## Caenorhabditis elegans cif-1 COP9/Signalosome and eIF3 complex-shared subunit 1

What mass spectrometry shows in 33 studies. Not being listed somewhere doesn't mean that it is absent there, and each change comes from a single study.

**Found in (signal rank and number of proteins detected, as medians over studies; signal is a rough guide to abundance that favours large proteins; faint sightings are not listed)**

- gonad; rank 270 of 2500 (1 study)
- whole animal; rank 380 of 4300 (5 studies, 290 to 630)
- larva; rank 350 of 3300 (1 study)
- young adult; rank 350 of 3000 (4 studies, 250 to 480)
- L4 larva; rank 430 of 3800 (2 studies, 360 to 490)
- embryo; rank 310 of 1900 (1 study)
- adult worm; rank 390 of 2100 (1 study)
- whole body; rank 630 of 5100 (8 studies, middle half 590 to 680)
- whole organism; rank 590 of 4100 (6 studies, 360 to 1200)
- gravid adult; rank 550 of 3400 (1 study)
- dauer larva; rank 600 of 3100 (1 study)
- germline; rank 300 of 720 (1 study)
- intestine; rank 580 of 2100 (1 study)
- whole worm; rank 640 of 1400 (1 study)

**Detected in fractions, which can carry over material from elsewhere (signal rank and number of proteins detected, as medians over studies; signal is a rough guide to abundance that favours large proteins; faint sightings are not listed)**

- L4 larva, mitochondria; rank 230 of 5900 (1 study)
- whole animal, insoluble fraction; rank 500 of 3900 (1 study)
- whole-animal lysate, insoluble fraction; rank 410 of 2700 (1 study)
- whole animal, polysomes; rank 510 of 2900 (1 study)
- whole-animal lysate, soluble fraction; rank 900 of 4000 (1 study)

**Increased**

- whole daf-2(e1370) mutant Caenorhabditis elegans larvae | L3 larvae (exiting dauer) vs dauer larvae | 2-fold (n=3)

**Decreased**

- single whole adult Caenorhabditis elegans worms | adult day 5 vs adult day 1 | 1.6-fold (n=11)
- insoluble protein aggregates from Caenorhabditis elegans | day 6 vs day 0, wild type | 1.5-fold (n=3)
- whole adult C. elegans worms | day 5 vs day 1 of adulthood, wild type | 1.9-fold (n=4)
- whole adult C. elegans worms | daf-2(e1370) vs wild type, both at day 15 of adulthood | 2.6-fold (n=4)

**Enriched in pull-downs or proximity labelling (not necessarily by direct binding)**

- immunoprecipitates from wild-type Caenorhabditis elegans at day 5 of adulthood | anti-Lys48-linked polyubiquitin IP vs anti-FLAG control IP | 3.1-fold (n=3)

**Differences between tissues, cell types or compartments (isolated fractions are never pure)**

- Caenorhabditis elegans | gonad vs intestine, single-worm tissue | 2.1-fold higher (n=6)
- Caenorhabditis elegans | gonad vs intestine, tissue pooled from five worms | 1.8-fold higher (n=4)
- Caenorhabditis elegans | gonad vs intestine | 3.1-fold higher (n=3)